Title: ELL (RNA polymerase II elongation factor ELL), Homo sapiens

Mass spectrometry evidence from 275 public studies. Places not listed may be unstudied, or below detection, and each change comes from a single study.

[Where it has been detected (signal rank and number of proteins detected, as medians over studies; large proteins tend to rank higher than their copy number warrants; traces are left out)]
  HCT-15 cells	#670 of 5400 (1 study)
  trophectoderm-like cells	#1900 of 8600 (1 study)
  LS180 cells	#2100 of 11000 (1 study)
  AMO-1 cells	#1200 of 2600 (1 study)
  Flp-In T-REx 293 cells	#2300 of 8300 (1 study)
  KM12 cells	#2100 of 6700 (1 study)
  JJN-3 cells	#2400 of 8400 (1 study)
  OCI-Ly1 cells	#2400 of 7900 (1 study)
  KBM-7 cells	#2400 of 7500 (1 study)
  RC-K8 cells	#2500 of 7800 (1 study)
  NCI-H929 cells	#2600 of 8500 (1 study)
  prostate cancer cells	#2900 of 9600 (1 study)
  LP-1 cells	#2700 of 8100 (1 study)
  HaCaT cells (Homo sapiens with Human alphaherpesvirus 1)	#2500 of 6600 (1 study)
  MD55A3 cells	#2700 of 7700 (1 study)
  TEX cells	#2700 of 6800 (1 study)
  D283 Med cells	#3200 of 9600 (1 study)
  HL-60 cells	#2400 of 5400 (3 studies, 2300 to 3300)
  MOLT-4 cells	#2500 of 5600 (2 studies, 1700 to 3300)
  OPM-2 cells	#3000 of 8100 (1 study)
  urothelial cells	#3000 of 7500 (1 study)
  fibroblasts (Homo sapiens with Human betaherpesvirus 5)	#2900 of 6900 (1 study)
  RKO cells	#2900 of 7000 (5 studies, 1900 to 3300)
  LM2 cells	#3000 of 7100 (1 study)
  urothelial cells (Homo sapiens with BK polyomavirus)	#3100 of 7500 (1 study)
  MM.1S cells	#3000 of 6800 (5 studies, 1800 to 3400)
  MIA PaCa-2 cells	#3400 of 8600 (1 study)
  Merkel cell carcinoma xenograft tumor (Homo sapiens with Mus musculus)	#3900 of 11000 (1 study)
  BT-20 cells	#3400 of 8100 (1 study)
  Huh7 cells (Homo sapiens with MERS coronavirus)	#3100 of 6900 (1 study)
  NCI-H1568 cells	#3200 of 7200 (1 study)
  TIG-3 cells	#3100 of 6700 (1 study)
  NALM-6 cells	#3400 of 8100 (1 study)
  fibroblasts (Homo sapiens with Murine respirovirus)	#3300 of 7300 (1 study)
  cultured cancer cells	#3500 of 8300 (1 study)
  A549 cells (Homo sapiens with Influenza A virus)	#3600 of 8600 (1 study)
  SaOS-2 cells	#3300 of 7000 (1 study)
  SK-MEL-28 cells	#4100 of 11000 (1 study)
  THP-1 macrophages	#3100 of 6300 (2 studies, 2500 to 3800)
  colon cancer cells	#3100 of 6100 (1 study)
  MEG-01 cells	#3400 of 7300 (2 studies, 2700 to 4200)
  renal proximal tubular epithelial cells	#3500 of 7500 (1 study)
  renal proximal tubular epithelial cells (Homo sapiens with BK polyomavirus)	#3500 of 7500 (1 study)
  SNU-C5 cells (Homo sapiens with Escherichia coli)	#3900 of 9100 (1 study)
  skin	#2400 of 3400 (1 study)
  MFM223 and MDA-MB-231 cells	#3400 of 6900 (1 study)
  MDA-MB-468 cells	#4300 of 11000 (1 study)
  bone marrow plasma cells	#2900 of 4900 (2 studies, 2200 to 3600)
  MDA-MB-231 cells	#3400 of 6600 (11 studies, middle half 2300 to 4300)
  LS1034 cells	#3700 of 7900 (1 study)
  RPMI-8226 cells	#3300 of 6200 (2 studies, 2300 to 4300)
  luminal progenitor cells	#3200 of 5800 (1 study)
  A375 cells	#3300 of 6200 (8 studies, middle half 3000 to 3600)
  cancer cell lines	#3500 of 6900 (2 studies, 2700 to 4400)
  K562 cells	#3500 of 6900 (16 studies, middle half 3000 to 4000)
  MAST109 cells	#4000 of 8700 (1 study)
  THP-1 cells	#3400 of 6100 (9 studies, middle half 3200 to 3700)
  SNU-C5 cells	#3900 of 8000 (1 study)
  lymphoma cell lines	#4200 of 9100 (1 study)
  HT-1080 cells	#4000 of 8500 (2 studies, 3600 to 4500)
  SKM-1 cells	#3400 of 6000 (1 study)
  Mast97 cells	#4100 of 8700 (1 study)
  KYSE-270 cells	#4000 of 8300 (1 study)
  embryoid bodies	#3700 of 7200 (1 study)
  Flp-In 293 cells	#3900 of 7700 (1 study)
  MV4-11 cells	#3600 of 6700 (5 studies, 2000 to 3800)
  fibroblasts	#3800 of 7300 (3 studies, 3300 to 3800)
  SEM cells	#4100 of 8100 (1 study)
  HEK293 Flp-In cells	#4200 of 8400 (1 study)
  T-REx-293 cells	#4300 of 8900 (1 study)
  GSC456 glioblastoma stem cells	#3800 of 7000 (1 study)
  THP-1 macrophages (Homo sapiens with Vaccinia virus)	#3900 of 7200 (1 study)
  HAP1 cells	#4100 of 8100 (4 studies, 4000 to 4500)
  hESC-derived organoids	#3900 of 7200 (1 study)
  UT-7 cells	#3600 of 5900 (1 study)
  HCT116 cells	#3800 of 6700 (14 studies, middle half 3500 to 4200)
  OCI-AML3 cells	#3400 of 5200 (2 studies, 2900 to 3900)
  PANC-1 cells	#4300 of 8400 (1 study)
  PL-21 cells	#3600 of 5700 (1 study)
  EOL-1 cells	#3600 of 5900 (1 study)
  KG-1a cells	#3600 of 6000 (1 study)
  Mono-Mac-6 cells	#3600 of 6000 (1 study)
  OCI-AML5 cells	#3600 of 5900 (1 study)
  KCNR cells	#4400 of 8700 (1 study)
  22Rv1 cells	#4100 of 7300 (1 study)
  LPS141 cells	#3900 of 6600 (1 study)
  SK-MEL-2 cells	#3800 of 6600 (1 study)
  HEK293 cells	#4200 of 7700 (17 studies, middle half 3100 to 4700)
  U-87 MG cells	#4200 of 7900 (2 studies, 4100 to 4400)
  AML cells	#3700 of 6000 (3 studies, 3000 to 4100)
  PLB-985 cells	#3700 of 5900 (1 study)
  KG-1 cells	#3700 of 6000 (1 study)
  HEK293T cells	#4100 of 7200 (15 studies, middle half 3100 to 4600)
  OE33 cells	#3600 of 5500 (1 study)
  kidney tubules	#3400 of 5000 (1 study)
  CD4+ T cells	#4200 of 7700 (2 studies, 4100 to 4400)
  PEO1 cells	#3800 of 6300 (1 study)
  PSN1 cells	#4600 of 8900 (1 study)
  U-937 cells	#3900 of 6400 (3 studies, 3500 to 4100)
  MM6 cells	#3800 of 5900 (1 study)
  NB4 cells	#3800 of 6000 (1 study)
  Jurkat cells	#4300 of 7500 (5 studies, 2500 to 5200)
  A375R cells	#3700 of 5600 (1 study)
  CD34+ hematopoietic stem/progenitor cells	#4100 of 7000 (1 study)
  HEL92.1.7 cells	#3800 of 5800 (1 study)
  CD8+ CAR-T cells	#4000 of 6400 (1 study)
  U2OS cells	#4400 of 8000 (5 studies, 1500 to 4900)
  1321N1 cells	#5200 of 11000 (1 study)
  NCI-H2030 cells	#4400 of 7900 (1 study)
  U1 cells (Homo sapiens with Human immunodeficiency virus 1)	#4000 of 6400 (1 study)
  H460 cells	#4000 of 6500 (1 study)
  SH-SY5Y cells	#4600 of 8700 (5 studies, 2200 to 6000)
  HFFF-TERT fibroblasts (Homo sapiens with human cytomegalovirus)	#4300 of 7300 (1 study)
  Kasumi-1 cells	#3800 of 5900 (1 study)
  A549-ACE2 cells	#4000 of 6300 (1 study)
  SK-MEL-147 cells	#4500 of 8000 (1 study)
  HMy2.C1R cells	#4400 of 7700 (1 study)
  iPSC-derived cardiomyocytes	#5300 of 11000 (1 study)
  Ishikawa cells	#4200 of 6800 (1 study)
  VL-17A cells	#4000 of 6100 (1 study)
  SUM159PT cells	#4100 of 6400 (1 study)
  T24 cells	#4500 of 7700 (2 studies, 3400 to 5600)
  iPSC-derived microglia	#4100 of 6500 (1 study)
  A549-ACE2 cells (Homo sapiens with Severe acute respiratory syndrome coronavirus 2)	#4000 of 6300 (1 study)
  BLM cells	#4500 of 7700 (1 study)
  JeKo-1 cells	#3800 of 5500 (1 study)
  leukemic stem/progenitor cells	#4500 of 7800 (1 study)
  T-ALL cells	#4400 of 7500 (1 study)
  T cells	#3800 of 5400 (1 study)
  aortic endothelial cells	#4800 of 8600 (1 study)
  ovarian clear cell carcinoma cells	#4000 of 6100 (1 study)
  SU.86.86 cells	#4600 of 7900 (1 study)
  K029A cells	#4200 of 6600 (1 study)
  SD-1 cells	#3900 of 5700 (1 study)
  iPSC-derived macrophages	#5000 of 9100 (1 study)
  Ramos cells	#4300 of 6800 (1 study)
  MOLM-13 cells	#4000 of 5800 (3 studies, 2500 to 4100)
  ME-1 cells	#4000 of 5800 (1 study)
  KM12L4a cells	#3900 of 5600 (1 study)
  MelJuSo cells	#4300 of 6700 (1 study)
  brain endothelial cells	#4800 of 8500 (1 study)
  MEL202 R625G-DEG cells	#4700 of 7900 (1 study)
  HMC3 cells	#4700 of 8100 (2 studies, 4400 to 5100)
  mesenchymal stem cells	#4500 of 7200 (2 studies, 4300 to 4700)
  OECM-1 cells	#4300 of 6700 (1 study)
  ML-2 cells	#4100 of 5800 (1 study)
  A549 cells	#5000 of 8700 (2 studies, 4400 to 5500)
  Huh7 cells (Homo sapiens with SARS coronavirus)	#4300 of 6500 (1 study)
  LNCaP cells	#4600 of 7400 (2 studies, 3900 to 5300)
  OV81.2 cells	#4500 of 7200 (1 study)
  PC-3 cells	#4600 of 7500 (4 studies, 4000 to 5800)
  MCF-7 cells	#4700 of 7600 (9 studies, middle half 3400 to 4700)
  MCF10A cells	#4800 of 7800 (2 studies, 4200 to 5300)
  NB1 cells	#4900 of 8300 (2 studies, 4100 to 5800)
  HT-29 cells	#4900 of 8300 (4 studies, 4300 to 5900)
  OCI-AML2 cells	#4200 of 6100 (1 study)
  HFFF-TERT fibroblasts (Homo sapiens with Human betaherpesvirus 5)	#4800 of 7800 (1 study)
  foreskin fibroblasts	#4600 of 7200 (1 study)
  A431 cells	#4900 of 8000 (2 studies, 4500 to 5200)
  cervical squamous cell carcinoma cells	#4300 of 6300 (1 study)
  Huh7 cells	#4800 of 7900 (6 studies, 3300 to 5900)
  induced pluripotent stem cells	#4800 of 7800 (8 studies, middle half 4200 to 5300)
  KM12C cells	#4500 of 6800 (1 study)
  SW1990 cells	#4600 of 7000 (1 study)
  SW620 cells	#4500 of 6800 (1 study)
  GP2d cells	#4600 of 6700 (1 study)
  SW1463 cells	#5200 of 8600 (1 study)
  HaCaT cells	#5100 of 8400 (3 studies, 2700 to 5500)
  SK-N-BE(2) cells	#4900 of 7600 (1 study)
  glioblastoma cells	#4800 of 7200 (1 study)
  lung endothelial cells	#5200 of 8500 (1 study)
  293T cells (Homo sapiens with Severe acute respiratory syndrome coronavirus 2)	#4900 of 7600 (1 study)
  293T cells	#4900 of 7600 (1 study)
  OV231 cells	#4800 of 7200 (1 study)
  kidney endothelial cells	#5200 of 8500 (1 study)
  N/TERT-1 keratinocytes	#4700 of 6900 (1 study)
  Huh7 cells (Homo sapiens with Severe acute respiratory syndrome coronavirus 2)	#5000 of 7600 (1 study)
  LNCaP AI cells	#4700 of 6700 (1 study)
  SW480 cells	#4900 of 7400 (4 studies, 3200 to 5600)
  NCI-H1975 cells	#5100 of 7900 (1 study)
  blood outgrowth endothelial cells	#5200 of 8300 (1 study)
  hTERT RPE-1 cells	#4900 of 7100 (1 study)
  HepG2 cells	#5300 of 8200 (5 studies, 4500 to 5400)
  cardiac endothelial cells	#5300 of 8400 (1 study)
  EBC-1 cells	#4900 of 7100 (1 study)
  ARPE-19 cells	#5400 of 8300 (1 study)
  OVCAR-3 cells	#5500 of 8700 (2 studies, 4900 to 6100)
  HUVEC	#5700 of 8900 (2 studies, 5000 to 6400)
  liver endothelial cells	#5600 of 8400 (1 study)
  mobilized peripheral blood CD34+ cells	#5600 of 8300 (1 study)
  embryonic stem cells	#5900 of 9300 (2 studies, 5800 to 6100)
  endothelial colony forming cells	#5600 of 8300 (1 study)
  NCI-H660 cells	#6100 of 9500 (1 study)

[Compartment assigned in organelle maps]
  nucleus	U2OS cells, NCI-H1568 cells, NCI-H1975 cells, NCI-H2009 cells, Flp-In 293 cells

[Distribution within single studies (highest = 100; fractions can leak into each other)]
  RKO cells 100, induced pluripotent stem cells 63, HT-29 cells 57
  KYSE-270 cells 100, SU.86.86 cells 60, TT cells 14, COR-L24 cells 10

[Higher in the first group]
  BRAF-inhibitor-resistant human A375R melanoma cells selected with PLX4032 | CR-1-31-B (10 nM, 36 h) vs DMSO | 1.8-fold (n=4)
  primary B cells isolated from human peripheral blood and cultured | EBV infection (2 days) vs uninfected | 1.4-fold (n=3)
  primary B cells isolated from human peripheral blood and cultured | EBV infection (28 days) vs uninfected | 1.3-fold (n=3)
  cultured human cells | covalent PIN1 inhibitor CL41 vs DMSO | 1.6-fold (n=2)
  cultured human cells | covalent PIN1 inhibitor CL71 vs DMSO | 1.5-fold (n=2)
  human HCT116 colorectal cancer cells | BRG1 knockout after 8 months vs early time point | 1.4-fold (n=2)
  human HEK293T cells | MLN4924 vs DMSO in complete medium | 1.6-fold (n=4)
  human HFFF-TERT fibroblasts | MG132 (from 2 h after infection) vs no MG132, in vaccinia virus infection at 12 h | 1.4-fold (n=3)
  human HT-1080 fibrosarcoma cells | elesclomol with CuCl2 vs vehicle (DMSO) | 1.5-fold (n=3)
  proliferative early-passage human IMR90 lung fibroblasts | hydrogen peroxide (2 h, lysed 24 h later) vs untreated | 1.5-fold (n=3)
  human induced pluripotent stem cells 201B7 vs human dermal fibroblasts HDF1388 in culture | iPSC 201B7 vs parental dermal fibroblasts | 2-fold (n=3)
  human JMSU1 bladder cancer cells | erdafitinib-resistant vs parental | 1.5-fold (n=3)
  human K029A melanoma cells | chronic BRAF-inhibitor resistant vs parental, both DMSO-treated | 2-fold (n=3)
  immortalized human KM155C25 skeletal muscle satellite cells | differentiation day 3 (72 h) vs proliferating myoblasts (day -1) | 1.7-fold (n=3)
  immortalized human KM155C25 skeletal muscle satellite cells | differentiation day 4 (96 h) vs proliferating myoblasts (day -1) | 1.9-fold (n=3)
  human MDA-MB-231 breast cancer cells | WEHI-092 (10 µM, 24 h) vs DMSO | 1.5-fold (n=5)
  human MDA-MB-231 breast cancer cells | WEHI-092 (24 h) vs DMSO | 1.5-fold (n=5)
  human MIA PaCa-2 pancreatic cancer cells | hydroxychloroquine vs water control | quantified only in HCQ (n=3)
  human induced pluripotent stem cell-derived retinal pigment epithelium monolayers | 12 h after enzymatic dissociation vs undissociated monolayer | 1.4-fold (n=3)
  in vitro differentiated human SGBS adipocytes | 10 µM TBBPS vs DMSO (4 days) | 2.2-fold (n=4)
  in vitro differentiated human SGBS adipocytes | rosiglitazone vs DMSO (8 days) | 2-fold (n=3)
  chromatin fraction of human U2OS ARH3 knockout cells | olaparib vs DMSO, both ARH3 knockout with 90 min H2O2 | 1.5-fold (n=4)
  chromatin fraction of human U2OS cells | H2O2 (5 min) vs untreated | 1.6-fold (n=4)
  human VCaP prostate cancer cells after 2 days in hormone-deprived medium | 1 nM R1881 for 14 h vs DMSO | 1.5-fold (n=3)
  human VCaP prostate cancer cells after 2 days in hormone-deprived medium | 1 nM R1881 for 28 h vs DMSO | 1.6-fold (n=3)

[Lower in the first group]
  10-week cortical organoids differentiated from human induced pluripotent stem cells vs human induced pluripotent stem cells (UCLiOO017-A-1 line) | cortical organoids (IDMA medium) vs undifferentiated iPSCs | quantified only in iPSC (n=3)
  human HEK293T cells | HBO1 overexpression vs empty vector | quantified only in vector control (n=3)
  proliferative early-passage human IMR90 lung fibroblasts | serum starvation (0.01% FBS, 1 day) vs complete medium | 1.7-fold (n=3)
  induced hepatocytes differentiated from human iPSCs in culture vs human induced pluripotent stem cells | induced hepatocytes vs iPSCs, both control | 1.6-fold (n=5)
  human hiPSC-derived Ngn2-induced neurons vs human hiPSCs | Ngn2-induced neurons (18 days) vs hiPSCs | 4.1-fold (n=2)
  H9 human embryonic stem cells differentiating into induced neurons by NGN2 induction | day 1 vs day 0 of neuronal differentiation | 1.6-fold (n=2)
  H9 human embryonic stem cells differentiating into induced neurons by NGN2 induction | day 2 vs day 0 of neuronal differentiation | 1.9-fold (n=2)
  H9 human embryonic stem cells differentiating into induced neurons by NGN2 induction | day 4 vs day 0 of neuronal differentiation | 2.1-fold (n=2)
  H9 human embryonic stem cells differentiating into induced neurons by NGN2 induction | day 6 vs day 0 of neuronal differentiation | 2.3-fold (n=2); this study has 3 more such comparisons
  human iPSC-derived cells carrying doxycycline-inducible NGN2, cultured feeder-free | day 7 of neuronal induction vs undifferentiated iPSCs | 4.7-fold (n=3)
  human iPSC-derived cells carrying doxycycline-inducible NGN2, cultured feeder-free | day 14 of neuronal induction vs undifferentiated iPSCs | 4.2-fold (n=3)
  human induced pluripotent stem cells differentiated into keratinocytes in culture | day 17 of differentiation vs day 0 | 1.6-fold (n=5)
  human KOLF2.1J iPSCs differentiated into neurons in culture | day 7 of neuronal differentiation vs undifferentiated iPSCs | 9.5-fold (n=5)
  human KOLF2.1J iPSCs differentiated into neurons in culture | day 10 of neuronal differentiation vs undifferentiated iPSCs | quantified only in day 0 (n=5)
  human KOLF2.1J iPSCs differentiated into neurons in culture | day 14 of neuronal differentiation vs undifferentiated iPSCs | quantified only in day 0 (n=5)
  human NGN3-inducible iPSC-derived neurons (NGN3m line) differentiated in culture | day 5 vs day 3 of doxycycline-induced NGN3 differentiation | quantified only in Day 3 (n=3)
  human Ff-I01 iPSCs differentiated into hepatocyte-like cells in 2D culture | day 13 of differentiation vs day 0 iPSCs | 1.4-fold (n=3)
  human Ff-I01 iPSCs differentiated into hepatocyte-like cells in 2D culture | day 17 of differentiation vs day 0 iPSCs | 1.8-fold (n=2)
  human Ff-I01 iPSCs differentiated into hepatocyte-like cells in 2D culture | day 21 of differentiation vs day 0 iPSCs | 1.5-fold (n=3)
  NP-40-soluble proteins of human K562 cells | heat shock (0 h recovery) vs mock shock | 2.1-fold (n=3)
  NP-40-soluble proteins of human K562 cells | heat shock (1 h recovery) vs mock shock | 1.5-fold (n=3)
  NP-40-soluble proteins of human K562 cells | heat shock (2 h recovery) vs mock shock | 1.4-fold (n=3)
  human LNCaP prostate cancer cells vs human RWPE-1 benign prostate epithelial cells | LNCaP prostate cancer cells vs benign RWPE-1 cells, both in MEM | 1.7-fold (n=3)
  human LNCaP cells grown in charcoal-stripped serum medium | 10 nM R1881 vs ethanol vehicle | 1.5-fold (n=3)
  human LNCaP cells | compound T (48 h) vs DMSO | 2.7-fold (n=3)
  human MCF7 breast cancer cells | STARD7 shRNA knockdown vs control shRNA | 1.8-fold (n=3)
  human MDA-MB-231 breast cancer cells | NEDD4 siRNA knockdown vs control siRNA | 1.3-fold (n=3)
  human MDA-MB-231 breast cancer cells | palbociclib (7 days) vs DMSO, in serum-containing medium | 2.2-fold (n=2)
  human MDA-MB-231 breast cancer cells | palbociclib (7 days) vs DMSO, serum-free medium for the last 24 h | 1.8-fold (n=3)
  human MDA-MB-231 triple-negative breast cancer cells | radioresistant vs parental (radiosensitive) | 2.1-fold (n=3)
  human PC3 cells | compound T (48 h) vs DMSO | 1.6-fold (n=3)
  human ReNcell neural stem cells differentiated into neurons | day 3 vs day 0 of neuronal induction, 2D culture | 2.1-fold (n=2)
  human ReNcell neural stem cells differentiated into neurons | day 8 vs day 0 of neuronal induction, 2D culture | 2.4-fold (n=2)
  human ReNcell neural stem cells differentiated into neurons | day 18 vs day 0 of neuronal induction, 2D culture | 2.6-fold (n=2)
  human ReNcell neural stem cells differentiated into neurons | day 3 vs day 0 of neuronal induction, 3D culture | 1.5-fold (n=2); this study has 2 more such comparisons
  human RWPE-1 benign prostate epithelial cells | KSFM vs MEM culture medium in RWPE-1 cells | 1.5-fold (n=3)
  human SH-SY5Y neuroblastoma cells | differentiation for 10 days vs undifferentiated, wild type | 1.6-fold (n=3)
  human THP-1 cells | Semliki Forest virus infection vs mock | 1.6-fold (n=4)

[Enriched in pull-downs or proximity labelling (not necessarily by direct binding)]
  anti-IGF2BP3 or control IgG immunoprecipitates from human HCT116 cells | anti-IGF2BP3 pull-down vs control IgG, DMSO vehicle | quantified only in IGF2BP3 DMSO (n=3)
  anti-IGF2BP3 or control IgG immunoprecipitates from human HCT116 cells | anti-IGF2BP3 pull-down vs control IgG, tunicamycin | quantified only in IGF2BP3 tunicamycin (n=3)
  anti-IGF2BP3 or control IgG immunoprecipitates from human HCT116 cells | anti-IGF2BP3 pull-down with RNase wash vs control IgG, DMSO vehicle | quantified only in IGF2BP3 DMSO RNase (n=3)
  pull-downs with recombinant AMP-Rlig1 from lysates of human HEK293 Rlig1-knockout cells vs pull-downs with beads alone from lysates of human HEK293 Rlig1-knockout cells | AMP-Rlig1 pull-down vs bead control, unstressed cells | quantified only in AMP-Rlig1 (n=3)
  pull-downs with recombinant K57A-Rlig1 from lysates of human HEK293 Rlig1-knockout cells vs pull-downs with beads alone from lysates of human HEK293 Rlig1-knockout cells | K57A-Rlig1 pull-down vs bead control, unstressed cells | quantified only in K57A-Rlig1 (n=3)
  anti-IgG, anti-CXXC1 and anti-SETD1 immunoprecipitations from human multiple myeloma cells | CXXC1 pull-down vs IgG control | quantified only in CXXC1 IP (n=4)
  anti-V5 pull-downs from human OVCAR5 ovarian cancer cells | V5-CT45 pull-down vs V5 alone | quantified only in OVCAR5 V5-CT45 (n=3)
  streptavidin pull-downs of biotinylated proteins from human RKO cells expressing TurboID-TRIM52 vs streptavidin pull-downs of biotinylated proteins from human RKO cells expressing TurboID-EGFP | TurboID-TRIM52 pull-down vs TurboID-EGFP pull-down, both untreated | 2.1-fold (n=3)
  streptavidin pull-downs of biotinylated proteins from human RPE1 cells stably expressing mCherry-p62 | miniTurbo-mCherry-p62 proximity labelling vs mCherry-p62 without miniTurbo | 2.5-fold (n=4)
  BioID proximity-labelled proteins from human T-REx HEK293 cells | NS5 BioID vs negative control | 50-fold (n=4)

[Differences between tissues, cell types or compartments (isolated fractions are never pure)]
  Homo sapiens HEK293F cells | nuclear fraction vs cytoplasmic fraction | quantified only in nucleus input (n=4)
  human HEK293T cells expressing cleavable epitope-tagged REEP5 | microsomes vs cell lysate | 1.6-fold higher (n=3)
  human HEK293T cells expressing cleavable epitope-tagged SEC61b | microsomes vs cell lysate | 1.4-fold higher (n=3)
  Homo sapiens | RKO cells vs iPSCs | 1.6-fold higher (n=3)

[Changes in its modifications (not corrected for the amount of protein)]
  S309 phosphorylation (P55199): human BT-474 cells | 10% serum (10 min) vs untreated | 160-fold lower (n=4)
  S309 phosphorylation (P55199): human OVCAR5 ovarian cancer cells | cisplatin for 24 h vs untreated, V5 control cells | 1.6-fold lower (n=4)
  S309 phosphorylation (P55199): human OVCAR5 ovarian cancer cells | cisplatin for 24 h vs untreated, V5-CT45 cells | 2.1-fold lower (n=4)
  S319 phosphorylation (P55199): human 59M ovarian cancer cells | carboplatin vs untreated, control siRNA | 3.3-fold higher (n=4)
  S319 phosphorylation (P55199): human OVCAR5 ovarian cancer cells | cisplatin for 24 h vs untreated, V5 control cells | 4.6-fold lower (n=4)
  S319 phosphorylation (P55199): human retinal pigment epithelial cells | okadaic acid vs untreated | 1.5-fold lower (n=3)
  S442 phosphorylation (P55199): human RPE-1 retinal pigment epithelial cells | DYRK1A(WT)-SFB overexpression vs parental | 1.4-fold lower (n=4)
  T180 phosphorylation (P55199): human SW-480 colorectal adenocarcinoma cells | LB-100 (4 µM, 12 h) vs untreated | 2.2-fold higher (n=4)